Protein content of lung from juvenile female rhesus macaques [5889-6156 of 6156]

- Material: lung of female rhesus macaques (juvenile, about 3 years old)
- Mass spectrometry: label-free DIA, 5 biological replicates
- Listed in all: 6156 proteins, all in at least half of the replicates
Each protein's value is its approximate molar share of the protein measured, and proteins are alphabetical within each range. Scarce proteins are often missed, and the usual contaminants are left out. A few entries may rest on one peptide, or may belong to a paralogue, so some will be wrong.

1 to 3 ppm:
id	name
A0A1D5Q0U3	
A0A1D5Q145	
A0A1D5Q1L5	
A0A1D5Q2L2	
A0A1D5Q693	
A0A1D5Q9G1	
A0A1D5QB25	
A0A1D5QD33	
A0A1D5QNK9	
A0A1D5QSX5	
A0A1D5QTU2	
A0A1D5QZ73	
A0A1D5R1Q7	
A0A1D5R3M8	
A0A1D5R5K8	
A0A1D5R8R6	
A0A1D5RAZ4	
A0A1D5RED0	
A0A1D5RGN3	
ACP3	acid phosphatase
ADCY6	Adenylate cyclase type 6
ADHFE1	Hydroxyacid-oxoacid transhydrogenase, mitochondrial
ANKRD49	Ankyrin repeat domain-containing protein 49
AP5B1	AP-5 complex subunit beta-1
AP5Z1	Adaptor related protein complex 5 subunit zeta 1
APBB1	Amyloid beta protein binding family B member 1
APOBEC3C	DNA dC->dU-editing enzyme APOBEC-3G
ARID1B	AT-rich interaction domain 1B
ARID4A	AT-rich interactive domain-containing protein 4A
ARK2N	Arkadia (RNF111) N-terminal like PKA signaling regulator 2N
ASAP1	ArfGAP with SH3 domain, ankyrin repeat and PH domain 1
ATP11C	Phospholipid-transporting ATPase
B3GAT3	Galactosylgalactosylxylosylprotein 3-beta-glucuronosyltransferase
BACH1	BTB domain and CNC homolog 1
BRMS1L	BRMS1 like transcriptional repressor
C19orf29	Splicing factor Cactin
C20H16orf89	Chromosome 20 C16orf89 homolog
CBX6	Chromobox 6
CCDC115	Vacuolar ATPase assembly protein VMA22
CCDC126	Coiled-coil domain containing 126
CCND3	Mediator of RNA polymerase II transcription subunit 20
CDC123	Translation initiation factor eIF2 assembly protein
CDKL5	Cyclin dependent kinase like 5
CERCAM	Cerebral endothelial cell adhesion molecule
CIAO2B	Cytosolic iron-sulfur assembly component 2B
CKM	Creatine kinase M-type
CNST	Consortin, connexin sorting protein
CNTNAP1	Contactin associated protein 1
CPSF4	Cleavage and polyadenylation specificity factor subunit 4
CRELD2	protein disulfide-isomerase
CRIM1	Cysteine-rich motor neuron 1 protein
DCAF11	DDB1- and CUL4-associated factor 11
DCP1A	5'-(N(7)-methylguanosine 5'-triphospho)-[mRNA] hydrolase
DCUN1D3	DCN1-like protein
DHX32	Putative pre-mRNA-splicing factor ATP-dependent RNA helicase DHX32
DIP2C	Disco interacting C
DIPK2A	Divergent protein kinase domain 2A
DNAH10	Dynein axonemal heavy chain 10
DPH1	2-(3-amino-3-carboxypropyl)histidine synthase subunit 1
EGK_00246	UBA domain-containing protein
EGK_00637	Phosphopantothenate--cysteine ligase
EGK_02503	Lipid-binding serum glycoprotein N-terminal domain-containing protein
EGK_03533	Glucoside xylosyltransferase 1
EGK_05269	40S ribosomal protein S12
EGK_08538	U3 small nucleolar RNA-associated protein 18 homolog
EGK_09442	Endoplasmic reticulum resident protein 58
EGK_09942	Perilipin-4
EGK_11217	Beta/gamma crystallin 'Greek key' domain-containing protein
EGK_12044	Ras GTPase-activating protein 2
EGK_13136	Transcription factor 25
EGK_13296	GC-rich sequence DNA-binding factor 1
EHBP1	EH domain binding protein 1
EPG5	Ectopic P-granules 5 autophagy tethering factor
F6TAX3	
F6V8D4	
F6VJV3	
F7AGN0	
F7AHN7	
F7B1A3	
F7BLV9	
F7DF22	
F7EXV9	
F7FP28	
F7GGX6	
F7GYD1	
F7HS27	
FAM168B	Family with sequence similarity 168 member B
FAM83E	Family with sequence similarity 83 member E
FBXO21	F-box protein 21
FGD6	FYVE, RhoGEF and PH domain containing 6
FMO4	Flavin-containing monooxygenase
FYB1	FYN-binding protein 1
G7MS36	
GCC1	GRIP and coiled-coil domain-containing protein 1
GLT8D1	Glycosyltransferase 8 domain-containing protein 1
GNMT	Glycine N-methyltransferase
GPATCH8	G-patch domain containing 8
GPIbA	Platelet glycoprotein Ib alpha chain
GTF2H2	General transcription factor IIH subunit
HCFC2	Host cell factor 2
HEATR5A	HEAT repeat-containing protein 5A
HHIP	Hedgehog-interacting protein
HMG20A	High mobility group protein 20A
HSF1	Heat shock transcription factor 1
ICOSLG	ICOS ligand
IRS1	Insulin receptor substrate 1
IRS2	Insulin receptor substrate 2
KDM1B	[histone-H3]-N(6),N(6)-dimethyl-L-lysine(4) FAD-dependent demethylase
KIAA0319L	KIAA0319 like
KIAA2013	KIAA2013
KIF21A	Kinesin-like protein KIF21A
KLC3	Kinesin light chain
L3MBTL3	L3MBTL histone methyl-lysine binding protein 3
LDLR	Low-density lipoprotein receptor
LOC114674453	AAA+ ATPase domain-containing protein
LPIN2	phosphatidate phosphatase
LRIG1	Leucine rich repeats and immunoglobulin like domains 1
LRRFIP2	Leucine-rich repeat flightless-interacting protein 2
MAGIX	MAGI family member, X-linked
MAN2B2	Alpha-mannosidase
MB	Myoglobin
MICAL3	F-actin monooxygenase
MICU1	Calcium uptake protein 1, mitochondrial
MICU2	Mitochondrial calcium uptake 2
MKNK1	non-specific serine/threonine protein kinase
MYLK	Myosin light chain kinase, smooth muscle
NDNF	Protein NDNF
NDOR1	NADPH-dependent diflavin oxidoreductase 1
NOS1	Nitric oxide synthase 1
NUMBL	NUMB like endocytic adaptor protein
PIK3CB	Phosphatidylinositol 4,5-bisphosphate 3-kinase catalytic subunit beta isoform
PLEKHM2	Pleckstrin homology domain-containing family M member 2
POLR3F	DNA-directed RNA polymerase III subunit RPC6
PTP4A3	Protein tyrosine phosphatase 4A3
PTPN3	Tyrosine-protein phosphatase non-receptor type
RABGGTB	Geranylgeranyl transferase type II subunit beta
RHOJ	Ras homolog family member J
RPA2	Replication protein A 32 kDa subunit
RPP30	Ribonuclease P protein subunit p30
RRAD	GTP-binding protein RAD
RXRA	Retinoic acid receptor RXR
SIL1	Nucleotide exchange factor SIL1
SLC25A15	Mitochondrial ornithine transporter 1
SLC35B3	Adenosine 3'-phospho 5'-phosphosulfate transporter 2
SLC4A4	Anion exchange protein
SNX13	Sorting nexin 13
SSNA1	SS nuclear autoantigen 1
STK11IP	Serine/threonine-protein kinase 11-interacting protein
SUGP2	SURP and G-patch domain containing 2
SUPT3H	SPT3 homolog, SAGA and STAGA complex component
SYT7	Synaptotagmin-7
TANK	TRAF family member associated NFKB activator
TGFB2	Transforming growth factor beta
THUMPD2	U6 snRNA (guanine-N(2))-methyltransferase THUMPD2
TIMMDC1	Complex I assembly factor TIMMDC1, mitochondrial
TRIM32	E3 ubiquitin-protein ligase TRIM32
TSR1	Pre-rRNA-processing protein TSR1 homolog
TTLL6	Tubulin tyrosine ligase like 6
TULP3	Tubby-like protein
UBE2R2	E2 ubiquitin-conjugating enzyme
UTP15	U3 small nucleolar RNA-associated protein 15 homolog
UTP20	UTP20 small subunit processome component
WDFY3	WD repeat and FYVE domain-containing protein 3
WDR55	WD repeat-containing protein 55
WDR70	WD repeat-containing protein 70
WWP1	E3 ubiquitin-protein ligase
ZAP70	Tyrosine-protein kinase
ZNF143	Zinc finger protein 143
ZNF592	Zinc finger protein 592
ZW10	Centromere/kinetochore protein zw10 homolog

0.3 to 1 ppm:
id	protein name
A0A1D5Q4Q2	
A0A1D5QCB3	
A0A1D5QDB5	
A0A1D5QI86	
A0A1D5QIZ5	
A0A1D5QLZ3	
A0A1D5QM83	
A0A1D5QQV1	
A0A1D5R6Q4	
A0A1D5R6Z4	
ACTR3B	Actin related protein 3B
AFTPH	Aftiphilin
ALG10	Dol-P-Glc:Glc(2)Man(9)GlcNAc(2)-PP-Dol alpha-1,2-glucosyltransferase
AP4B1	AP complex subunit beta
APLNR	Apelin receptor
AS3MT	Arsenite methyltransferase
BAP1	Ubiquitin carboxyl-terminal hydrolase
BOK	Bcl-2-related ovarian killer protein
CACNB3	Voltage-dependent L-type calcium channel subunit beta-3
CDK14	Cyclin-dependent kinase 14
CDKL3	Cyclin-dependent kinase-like 3
CEACAM1	Carcinoembryonic antigen-related cell adhesion molecule 1 isoform 4S
CIB1	Calcium and integrin-binding protein 1
CLCN7	Chloride voltage-gated channel 7
DCAKD	Dephospho-CoA kinase domain-containing protein
DOP1A	DOP1 leucine zipper like protein A
DPP7	Dipeptidyl peptidase 2
DYNC2H1	Cytoplasmic dynein 2 heavy chain 1
EGK_01871	N-acetylneuraminate lyase
EGK_03882	Ras association domain-containing protein 3
EGK_04409	Origin recognition complex subunit 4
EGK_05207	microtubule-severing ATPase
EGK_07717	Ran-binding protein 6
EGK_08374	Transcription elongation factor, mitochondrial
EGK_10470	Lipolysis-stimulated lipoprotein receptor
EGK_10735	Apolipoprotein C-IV
EGK_11500	TATA element modulatory factor 1 TATA binding domain-containing protein
EGK_13890	D-ribitol-5-phosphate cytidylyltransferase
EGK_16311	succinate dehydrogenase
EGK_20005	Armadillo-like helical domain-containing protein
EPB41L4B	Erythrocyte membrane protein band 4.1 like 4B
EPHA2	Ephrin type-A receptor 2
ERCC1	ERCC excision repair 1, endonuclease non-catalytic subunit
ERCC4	DNA repair endonuclease XPF
F6QHU6	
F6W422	
F7A308	Immunoglobulin V-set domain-containing protein
F7A560	
F7AP85	
F7GJN2	
FAM135A	Family with sequence similarity 135 member A
FBH1	F-box DNA helicase 1
FBXO33	F-box protein 33
FZD7	Frizzled class receptor 7
GEMIN4	Gem nuclear organelle associated protein 4
GTPBP3	5-taurinomethyluridine-[tRNA] synthase subunit GTPB3, mitochondrial
IMP4	IMP U3 small nucleolar ribonucleoprotein 4
KEL	Kell metallo-endopeptidase
LARP4	La ribonucleoprotein 4
LIN7A	Protein lin-7 homolog
LOXL1	protein-lysine 6-oxidase
LRRC41	Leucine-rich repeat-containing protein 41
MCM2	DNA replication licensing factor MCM2
METTL16	U6 small nuclear RNA (adenine-(43)-N(6))-methyltransferase
MGAM	Maltase-glucoamylase
MRPS21	28S ribosomal protein S21, mitochondrial
NOSIP	Nitric oxide synthase-interacting protein
NUDT17	Nudix hydrolase 17
PICK1	PRKCA-binding protein
PISD	Phosphatidylserine decarboxylase proenzyme, mitochondrial
PLEKHH2	Pleckstrin homology domain-containing family H member 2
PPHLN1	Periphilin 1
PRPH	Vimentin
PSMD5	26S proteasome non-ATPase regulatory subunit 5
PTPN7	protein-tyrosine-phosphatase
PTPRD	Receptor-type tyrosine-protein phosphatase delta
PTS	6-pyruvoyl tetrahydrobiopterin synthase
PVALB	Parvalbumin
RAB17	Ras-related protein Rab-17
RFX2	DNA-binding protein RFX2
ROR2	Receptor tyrosine kinase like orphan receptor 2
RPF2	Ribosome production factor 2 homolog
RRP15	RRP15-like protein
TARBP1	tRNA (guanosine(18)-2'-O)-methyltransferase TARBP1
TBXAS1	Thromboxane-A synthase
TGIF1	Homeobox protein TGIF2LX
TLR3	Toll-like receptor 3
TRIM33	E3 ubiquitin-protein ligase TRIM33
TUBGCP4	Gamma-tubulin complex component
WDR36	WD repeat domain 36
WNT9A	Protein Wnt
ZFYVE26	Zinc finger FYVE domain-containing protein 26

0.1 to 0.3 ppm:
id	name
A0A1D5QHN1	
A0A1D5R0C2	
CEP83	Centrosomal protein 83
F7F0T6	
VANGL2	Vang-like protein
ZYG11B	Zyg-11 family member B, cell cycle regulator